== Rattus norvegicus Thioredoxin domain-containing protein 12 (Txndc12) ==

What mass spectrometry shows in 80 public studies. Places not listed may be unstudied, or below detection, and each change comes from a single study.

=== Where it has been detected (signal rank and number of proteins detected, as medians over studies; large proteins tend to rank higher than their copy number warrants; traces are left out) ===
atrial cardiomyocytes | no. 290 of 4400 (1 study)
bone marrow mesenchymal stromal cells | no. 430 of 7300 (1 study)
oligodendrocyte precursor cells | no. 380 of 3400 (1 study)
kidney tubules | no. 670 of 5900 (1 study)
glomerulus | no. 700 of 6200 (1 study)
lung | no. 790 of 5100 (3 studies, 710 to 1500)
Sertoli cells | no. 780 of 4400 (1 study)
testis | no. 680 of 3000 (4 studies, 300 to 1100)
R28 cells | no. 820 of 4200 (1 study)
astrocytes | no. 770 of 3700 (1 study)
INS-1 832/13 cells | no. 750 of 3200 (1 study)
spleen | no. 760 of 2600 (1 study)
cardiomyocytes | no. 950 of 3500 (4 studies, 540 to 1600)
prostate | no. 1000 of 3900 (1 study)
right atrium | no. 1300 of 5700 (1 study)
spermatids | no. 1100 of 4200 (1 study)
liver microtissues | no. 500 of 880 (1 study)
left atrium | no. 1300 of 5600 (1 study)
C6 cells | no. 560 of 1100 (2 studies, 500 to 620)
NR8383 cells | no. 1400 of 6000 (1 study)
kidney | no. 1100 of 4000 (6 studies, 520 to 2100)
cerebellum molecular layer | no. 1300 of 5100 (1 study)
spermatocytes | no. 1200 of 4300 (1 study)
INS-1 cells | no. 1300 of 5000 (1 study)
cerebellar white matter | no. 1300 of 4900 (1 study)
liver | no. 1200 of 3300 (11 studies, middle half 840 to 1400)
heart | no. 1300 of 4300 (8 studies, middle half 900 to 1500)
PC12 cells | no. 1400 of 3700 (2 studies, 1100 to 1600)
muscle | no. 860 of 1400 (1 study)
frontal cortex | no. 1700 of 5800 (2 studies, 660 to 2800)
cardiomyocyte-neuron co-culture | no. 1200 of 2500 (1 study)
ovary | no. 1200 of 2400 (1 study)
INS-1E cells | no. 1900 of 6300 (2 studies, 1500 to 2400)
trigeminal ganglion | no. 1800 of 4800 (1 study)
RCS cells | no. 1500 of 3400 (1 study)
brain | no. 1400 of 2800 (5 studies, 610 to 2000)
cerebral cortex | no. 1600 of 3900 (1 study)
right ventricle | no. 2000 of 5300 (1 study)
thymus | no. 1700 of 3800 (1 study)
heart left ventricle | no. 1600 of 3300 (4 studies, 1300 to 1700)
left ventricle | no. 2000 of 5400 (1 study)
cortical neurons | no. 1600 of 3300 (2 studies, 1200 to 2000)
skeletal muscle | no. 1400 of 2600 (2 studies, 1000 to 1800)
primary hepatocytes | no. 1300 of 2200 (1 study)
visual cortex | no. 1300 of 1900 (1 study)
heart ventricle | no. 1300 of 2100 (1 study)
cultured neuronal cells | no. 2400 of 6300 (1 study)
submandibular gland | no. 2100 of 4700 (1 study)
heart primordium | no. 2700 of 7200 (1 study)
medial amygdala | no. 2200 of 4500 (1 study)
spinal cord | no. 2500 of 5500 (4 studies, 1400 to 3900)
primitive heart tube | no. 2900 of 7100 (1 study)
hippocampus | no. 2600 of 5600 (5 studies, 1700 to 3700)
cardiac fibroblasts | no. 1900 of 2800 (1 study)
neurointermediate lobe of pituitary | no. 3100 of 7400 (2 studies, 2400 to 3800)

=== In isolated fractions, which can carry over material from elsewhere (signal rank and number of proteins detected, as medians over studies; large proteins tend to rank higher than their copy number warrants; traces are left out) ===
cardiomyocytes, membranes and myofilaments | no. 320 of 1500 (1 study)
liver, microsomes | no. 950 of 5400 (1 study)
INS-1E cells, membranes | no. 1300 of 9300 (1 study)
brain, synaptic vesicles | no. 940 of 3200 (1 study)

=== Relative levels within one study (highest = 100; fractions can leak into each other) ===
right atrium 100, left atrium 89, right ventricle 44, left ventricle 38
testis 100, liver 69, lung 63, heart 53, down to skeletal muscle 28
testis 100, lung 61, skeletal muscle 41, kidney 40
fractions of INS-1E cells: membranes 100, whole 62, nucleus 27, cytoplasm 6

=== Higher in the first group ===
liver of adult female Wistar rats; pregnancy (day 18 of gestation) vs non-pregnant: 1.8-fold (n=7)

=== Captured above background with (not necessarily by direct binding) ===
streptavidin pull-downs of pacSph-labelled sphingolipid-protein complexes from Sgpl1-knockout rat Ins1E cells; UV crosslinking vs no UV, after pacSph labelling: 3.3-fold (n=4, technical repeats)

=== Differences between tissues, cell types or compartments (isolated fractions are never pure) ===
Rattus norvegicus INS-1E cells; cytoplasm vs total lysate: 11-fold lower (n=3)
heart tissue of rats; left atrium vs left ventricle: 2.3-fold higher (n=3)
Rattus norvegicus; skeletal muscle vs liver, both fresh frozen: 2.6-fold lower (n=4)
heart tissue of rats; right atrium vs right ventricle: 2-fold higher (n=3)
Rattus norvegicus; testis vs kidney: 2.5-fold higher (n=4)